== Tyrosine phosphorylation in human HBL1 lymphoma cells after 2 h of CSK inhibition ==

HBL1 cells, an activated B-cell-like diffuse large B-cell lymphoma line, were treated for 2 h with a 500 nM CSK inhibitor or with DMSO. CSK inactivates Src-family kinases by phosphorylating a C-terminal tyrosine. In B cells these kinases phosphorylate the CD79A/CD79B ITAMs of the B-cell receptor to start signalling through SYK, BTK and BLNK. Phosphotyrosine peptides were enriched by immunoprecipitation.

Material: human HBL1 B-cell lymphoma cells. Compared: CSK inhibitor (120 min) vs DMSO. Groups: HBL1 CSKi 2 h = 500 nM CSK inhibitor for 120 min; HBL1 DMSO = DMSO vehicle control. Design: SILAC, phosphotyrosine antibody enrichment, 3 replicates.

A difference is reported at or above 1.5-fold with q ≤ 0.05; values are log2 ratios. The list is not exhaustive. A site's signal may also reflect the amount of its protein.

Of 371 tyrosine phosphorylation sites tested, 68 were higher and 89 lower in “HBL1 CSKi 2 h” than in “HBL1 DMSO”.

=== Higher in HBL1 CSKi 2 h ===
Gene name	Residue	Accession	Name	Log2 fold change	Replicates agreeing	q
ITSN2	Y553	Q9NZM3	Intersectin-2	+2.8	3/3	0.0005
CSK	Y184	P41240	Tyrosine-protein kinase CSK	+2.6	2/2	0.0009
HGS	Y132	O14964	Hepatocyte growth factor-regulated tyrosine kinase substrate	+2.2	2/2	0.02
RPL7	Y155	P18124	Large ribosomal subunit protein uL30	+2.1	2/2	0.001
RPS7	Y177	P62081	Small ribosomal subunit protein eS7	+2.1	2/2	0.001
PTPN22	Y499	Q9Y2R2	Tyrosine-protein phosphatase non-receptor type 22	+1.8	3/3	0.0005
HGS	Y308	O14964	Hepatocyte growth factor-regulated tyrosine kinase substrate	+1.8	3/3	0.0005
BLK	Y107	P51451	Tyrosine-protein kinase Blk	+1.8	3/3	0.002
RPL19	Y124	P84098	Large ribosomal subunit protein eL19	+1.6	3/3	0.0007
DOK3	Y432	Q7L591	Docking protein 3	+1.5	3/3	0.002
CLTC	Y634	Q00610	Clathrin heavy chain 1	+1.5	3/3	0.0008
DOK1	Y337	Q99704	Docking protein 1	+1.5	3/3	0.001
KCT2	Y243	Q8NC54	Keratinocyte-associated transmembrane protein 2	+1.4	3/3	0.0008
PAG1	Y227	Q9NWQ8	Phosphoprotein associated with glycosphingolipid-enriched microdomains 1	+1.4	3/3	0.0007
HNRNPM	Y681	P52272	Heterogeneous nuclear ribonucleoprotein M	+1.4	3/3	0.0009
DOK3	Y398	Q7L591	Docking protein 3	+1.3	3/3	0.0008
PAG1	Y317	Q9NWQ8	Phosphoprotein associated with glycosphingolipid-enriched microdomains 1	+1.3	3/3	0.0007
RPL4	Y264	P36578	Large ribosomal subunit protein uL4	+1.3	3/3	0.001
DOK1	Y296	Q99704	Docking protein 1	+1.3	3/3	0.004
LCP1	Y276	P13796	Plastin-2	+1.3	3/3	0.003
SORL1	Y2177	Q92673	Sortilin-related receptor	+1.2	3/3	0.0008
PLCG2	Y858	P16885	1-phosphatidylinositol 4,5-bisphosphate phosphodiesterase gamma-2	+1.2	2/2	0.02
SON	Y956	P18583	Protein SON	+1.2	3/3	0.004
TOP1	Y723	P11387	DNA topoisomerase 1	+1.2	3/3	0.0008
ARAP2	Y473	Q8WZ64	Arf-GAP with Rho-GAP domain, ANK repeat and PH domain-containing protein 2	+1.2	2/2	0.004
DOK3	Y381	Q7L591	Docking protein 3	+1.2	3/3	0.0009
RPS9	Y35	P46781	Small ribosomal subunit protein uS4	+1.2	2/2	0.004
INPP5D	Y373	Q92835	Phosphatidylinositol 3,4,5-trisphosphate 5-phosphatase 1	+1.2	3/3	0.004
DOK1	Y315	Q99704	Docking protein 1	+1.2	2/2	0.004
HGS	Y216	O14964	Hepatocyte growth factor-regulated tyrosine kinase substrate	+1.2	3/3	0.0008
DOK3	Y208	Q7L591	Docking protein 3	+1.2	3/3	0.0009
STAT3	Y705	P40763	Signal transducer and activator of transcription 3	+1.1	3/3	0.0008
PAG1	Y163	Q9NWQ8	Phosphoprotein associated with glycosphingolipid-enriched microdomains 1	+1.1	3/3	0.004
TRIM28	Y458	Q13263	Transcription intermediary factor 1-beta	+1.1	2/2	0.01
GATAD2B	Y317	Q8WXI9	Transcriptional repressor p66-beta	+1.1	3/3	0.004
STAM	Y384	Q92783	Signal transducing adapter molecule 1	+1.1	3/3	0.0008
PAG1	Y341	Q9NWQ8	Phosphoprotein associated with glycosphingolipid-enriched microdomains 1	+1.0	3/3	0.003
DOK1	Y341	Q99704	Docking protein 1	+1.0	2/2	0.005
CFL1	Y89	P23528	Cofilin-1	+1.0	2/2	0.01
RPL35A	Y34	P18077	Large ribosomal subunit protein eL33	+1.0	2/2	0.006
RBM14	Y114	Q96PK6	RNA-binding protein 14	+0.9	3/3	0.005
INPPL1	Y986	O15357	Phosphatidylinositol 3,4,5-trisphosphate 5-phosphatase 2	+0.9	3/3	0.001
PLCG2	Y936	P16885	1-phosphatidylinositol 4,5-bisphosphate phosphodiesterase gamma-2	+0.9	3/3	0.02
PAG1	Y417	Q9NWQ8	Phosphoprotein associated with glycosphingolipid-enriched microdomains 1	+0.9	3/3	0.001
SIT1	Y127	Q9Y3P8	Signaling threshold-regulating transmembrane adapter 1	+0.9	3/3	0.002
SF3B2	Y806	Q13435	Splicing factor 3B subunit 2	+0.9	2/2	0.01
HSP90AA1	Y604	P07900	Heat shock protein HSP 90-alpha	+0.9	3/3	0.006
ITSN2	Y968	Q9NZM3	Intersectin-2	+0.8	3/3	0.001
HGS	Y334	O14964	Hepatocyte growth factor-regulated tyrosine kinase substrate	+0.8	3/3	0.005
LNPEP	Y70	Q9UIQ6	Leucyl-cystinyl aminopeptidase	+0.8	3/3	0.004
DOK1	Y398	Q99704	Docking protein 1	+0.8	3/3	0.004
LMO7	Y185	Q8WWI1	LIM domain only protein 7	+0.8	3/3	0.002
EIF3C	Y881	Q99613	Eukaryotic translation initiation factor 3 subunit C	+0.8	3/3	0.02
HVCN1	Y35	Q96D96	Voltage-gated hydrogen channel 1	+0.8	3/3	0.002
CLTC	Y1206	Q00610	Clathrin heavy chain 1	+0.7	3/3	0.005
FASN	Y1047	P49327	Fatty acid synthase	+0.7	2/2	0.009
INPP5D	Y915	Q92835	Phosphatidylinositol 3,4,5-trisphosphate 5-phosphatase 1	+0.7	2/2	0.02
PTPN18	Y389	Q99952	Tyrosine-protein phosphatase non-receptor type 18	+0.7	3/3	0.004
GCSAM	Y107	Q8N6F7	Germinal center-associated signaling and motility protein	+0.7	3/3	0.007
CLTC	Y1096	Q00610	Clathrin heavy chain 1	+0.7	2/2	0.04
CD22	Y796	P20273	B-cell receptor CD22	+0.7	3/3	0.03
DOK1	Y377	Q99704	Docking protein 1	+0.7	3/3	0.007
CRKL	Y251	P46109	Crk-like protein	+0.6	3/3	0.02
RPS14	Y72	P62263	Small ribosomal subunit protein uS11	+0.6	3/3	0.007
PTTG1IP	Y174	P53801	Pituitary tumor-transforming gene 1 protein-interacting protein	+0.6	3/3	0.004
PIK3R3	Y199	Q92569	Phosphatidylinositol 3-kinase regulatory subunit gamma	+0.6	3/3	0.006
CDK2	Y15	P24941	Cyclin-dependent kinase 2	+0.6	3/3	0.006
GAREM1	Y74	Q9H706	GRB2-associated and regulator of MAPK protein 1	+0.6	3/3	0.02

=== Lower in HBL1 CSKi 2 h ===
Symbol	Site	Accession	Protein name	Log2 fold change	Replicates agreeing	q
HCK	Y522	P08631	Tyrosine-protein kinase HCK	-3.1	3/3	0.0005
LYN	Y508	P07948	Tyrosine-protein kinase Lyn	-2.8	3/3	0.0005
CDV3	Y190	Q9UKY7	Protein CDV3 homolog	-2.7	3/3	0.0005
MX1	Y129	P20591	Interferon-induced GTP-binding protein Mx1	-2.4	2/2	0.002
CBLB	Y665	Q13191	E3 ubiquitin-protein ligase CBL-B	-2.2	2/2	0.01
AXL	Y866	P30530	Tyrosine-protein kinase receptor UFO	-1.9	2/2	0.007
GAB1	Y259	Q13480	GRB2-associated-binding protein 1	-1.9	3/3	0.004
SPTAN1	Y1176	Q13813	Spectrin alpha chain, non-erythrocytic 1	-1.9	2/2	0.005
HCK	Y51	P08631	Tyrosine-protein kinase HCK	-1.9	3/3	0.0005
CBLB	Y889	Q13191	E3 ubiquitin-protein ligase CBL-B	-1.8	3/3	0.0005
MAPK3	Y204	P27361	Mitogen-activated protein kinase 3	-1.8	3/3	0.0007
MAPK1	Y187	P28482	Mitogen-activated protein kinase 1	-1.7	3/3	0.0005
INPP5D	Y1022	Q92835	Phosphatidylinositol 3,4,5-trisphosphate 5-phosphatase 1	-1.7	3/3	0.0007
BTK	Y551	Q06187	Tyrosine-protein kinase BTK	-1.7	3/3	0.0007
PIK3AP1	Y419	Q6ZUJ8	Phosphoinositide 3-kinase adapter protein 1	-1.6	3/3	0.0008
STAT6	Y641	P42226	Signal transducer and activator of transcription 6	-1.6	3/3	0.0008
HCK	Y209	P08631	Tyrosine-protein kinase HCK	-1.6	3/3	0.0008
TAGLN2	Y8	P37802	Transgelin-2	-1.5	3/3	0.0007
LAT2	Y136	Q9GZY6	Linker for activation of T-cells family member 2	-1.5	3/3	0.001
IRAG2	Y426	Q12912	Inositol 1,4,5-triphosphate receptor associated 2	-1.4	3/3	0.004
SLC2A5	Y485	P22732	Solute carrier family 2, facilitated glucose transporter member 5	-1.4	3/3	0.0009
CD79B	Y207	P40259	B-cell antigen receptor complex-associated protein beta chain	-1.4	3/3	0.0008
PLCG2	Y1217	P16885	1-phosphatidylinositol 4,5-bisphosphate phosphodiesterase gamma-2	-1.4	3/3	0.0009
CD79A	Y210	P11912	B-cell antigen receptor complex-associated protein alpha chain	-1.4	3/3	0.0008
CFL1	Y68	P23528	Cofilin-1	-1.4	3/3	0.04
CD2AP	Y88	Q9Y5K6	CD2-associated protein	-1.4	3/3	0.0008
SYK	Y352	P43405	Tyrosine-protein kinase SYK	-1.4	3/3	0.004
FRK	Y497	P42685	Tyrosine-protein kinase FRK	-1.4	3/3	0.0008
DBNL	Y162	Q9UJU6	Drebrin-like protein	-1.3	3/3	0.0009
SLAMF7	Y304	Q9NQ25	SLAM family member 7	-1.3	2/2	0.005
SLC38A2	Y41	Q96QD8	Sodium-coupled neutral amino acid symporter 2	-1.3	3/3	0.001
BLNK	Y189	Q8WV28	B-cell linker protein	-1.3	3/3	0.009
PLCG1	Y771	P19174	1-phosphatidylinositol 4,5-bisphosphate phosphodiesterase gamma-1	-1.3	3/3	0.01
LSP1	Y125	P33241	Lymphocyte-specific protein 1	-1.3	3/3	0.004
GAB1	Y659	Q13480	GRB2-associated-binding protein 1	-1.3	3/3	0.001
GIT1	Y545	Q9Y2X7	ARF GTPase-activating protein GIT1	-1.3	2/2	0.01
CDV3	Y244	Q9UKY7	Protein CDV3 homolog	-1.3	3/3	0.004
BANK1	Y737	Q8NDB2	B-cell scaffold protein with ankyrin repeats	-1.3	3/3	0.001
BLNK	Y178	Q8WV28	B-cell linker protein	-1.3	3/3	0.0009
LAT2	Y118	Q9GZY6	Linker for activation of T-cells family member 2	-1.2	3/3	0.003
ERBIN	Y884	Q96RT1	Erbin	-1.2	3/3	0.002
HCLS1	Y198	P14317	Hematopoietic lineage cell-specific protein	-1.2	3/3	0.001
PIK3R1	Y607	P27986	Phosphatidylinositol 3-kinase regulatory subunit alpha	-1.2	2/2	0.03
PIK3AP1	Y570	Q6ZUJ8	Phosphoinositide 3-kinase adapter protein 1	-1.2	3/3	0.0009
SLC1A5	Y524	Q15758	Neutral amino acid transporter B(0)	-1.2	3/3	0.001
CCDC50	Y279	Q8IVM0	Coiled-coil domain-containing protein 50	-1.2	3/3	0.005
TNK2	Y992	Q07912	Activated CDC42 kinase 1	-1.2	3/3	0.04
FRK	Y46	P42685	Tyrosine-protein kinase FRK	-1.2	3/3	0.002
ABI1	Y213	Q8IZP0	Abl interactor 1	-1.1	3/3	0.001
CD79A	Y188	P11912	B-cell antigen receptor complex-associated protein alpha chain	-1.1	2/2	0.01
LCK	Y192	P06239	Tyrosine-protein kinase Lck	-1.1	3/3	0.001
CTTN	Y421	Q14247	Src substrate cortactin	-1.1	3/3	0.005
STAT1	Y701	P42224	Signal transducer and activator of transcription 1-alpha/beta	-1.1	3/3	0.0009
SH2D3C	Y495	Q8N5H7	SH2 domain-containing protein 3C	-1.1	3/3	0.001
PIK3AP1	Y694	Q6ZUJ8	Phosphoinositide 3-kinase adapter protein 1	-1.1	3/3	0.001
ERBIN	Y1104	Q96RT1	Erbin	-1.0	3/3	0.004
CD19	Y508	P15391	B-lymphocyte antigen CD19	-1.0	3/3	0.001
CD2AP	Y541	Q9Y5K6	CD2-associated protein	-1.0	3/3	0.003
FRK	Y387	P42685	Tyrosine-protein kinase FRK	-1.0	3/3	0.004
TAGLN2	Y192	P37802	Transgelin-2	-1.0	3/3	0.005
OCIAD1	Y199	Q9NX40	OCIA domain-containing protein 1	-0.9	3/3	0.004
INPP5D	Y944	Q92835	Phosphatidylinositol 3,4,5-trisphosphate 5-phosphatase 1	-0.9	3/3	0.02
LYN	Y194	P07948	Tyrosine-protein kinase Lyn	-0.9	2/2	0.007
CD19	Y500	P15391	B-lymphocyte antigen CD19	-0.9	3/3	0.003
ABI1	Y198	Q8IZP0	Abl interactor 1	-0.9	3/3	0.001
CD2AP	Y548	Q9Y5K6	CD2-associated protein	-0.9	3/3	0.002
FCHO1	Y358	O14526	F-BAR domain only protein 1	-0.8	3/3	0.006
MAPK12	Y185	P53778	Mitogen-activated protein kinase 12	-0.8	3/3	0.002
LAX1	Y373	Q8IWV1	Lymphocyte transmembrane adapter 1	-0.8	3/3	0.002
ARPC1B	Y35	O15143	Actin-related protein 2/3 complex subunit 1B	-0.8	2/2	0.02
LAT2	Y58	Q9GZY6	Linker for activation of T-cells family member 2	-0.8	2/2	0.04
CCDC50	Y144	Q8IVM0	Coiled-coil domain-containing protein 50	-0.8	2/2	0.01
SLAMF7	Y284	Q9NQ25	SLAM family member 7	-0.8	3/3	0.002
WASL	Y256	O00401	Actin nucleation-promoting factor WASL	-0.8	2/2	0.01
PIK3CA	Y317	P42336	Phosphatidylinositol 4,5-bisphosphate 3-kinase catalytic subunit alpha isoform	-0.8	3/3	0.002
LAX1	Y93	Q8IWV1	Lymphocyte transmembrane adapter 1	-0.8	3/3	0.003
IRS2	Y675	Q9Y4H2	Insulin receptor substrate 2	-0.7	3/3	0.006
NSFL1C	Y167	Q9UNZ2	NSFL1 cofactor p47	-0.7	3/3	0.006
ALDOA	Y223	P04075	Fructose-bisphosphate aldolase A	-0.7	2/2	0.02
CBL	Y700	P22681	E3 ubiquitin-protein ligase CBL	-0.7	3/3	0.004
SYK	Y323	P43405	Tyrosine-protein kinase SYK	-0.7	3/3	0.002
LYN	Y193	P07948	Tyrosine-protein kinase Lyn	-0.7	3/3	0.01
PPP1CB	Y306	P62140	Serine/threonine-protein phosphatase PP1-beta catalytic subunit	-0.7	3/3	0.004
INPPL1	Y1135	O15357	Phosphatidylinositol 3,4,5-trisphosphate 5-phosphatase 2	-0.6	3/3	0.02
PRKCD	Y334	Q05655	Protein kinase C delta type	-0.6	2/2	0.03
SPTBN1	Y777	Q01082	Spectrin beta chain, non-erythrocytic 1	-0.6	3/3	0.007
PYM1	Y45	Q9BRP8	Partner of Y14 and mago	-0.6	3/3	0.004
TNK2	Y827	Q07912	Activated CDC42 kinase 1	-0.6	3/3	0.005
HCK	Y330	P08631	Tyrosine-protein kinase HCK	-0.6	3/3	0.01

HCK Y522 and LYN Y508 fall steeply. Several B-cell receptor pathway sites are lower, including CD79A Y210, CD79B Y207, SYK Y352, BTK Y551 and BLNK Y178, together with the activation loops of MAPK1 and MAPK3. Sites on DOK1, DOK3 and PAG1 remain higher.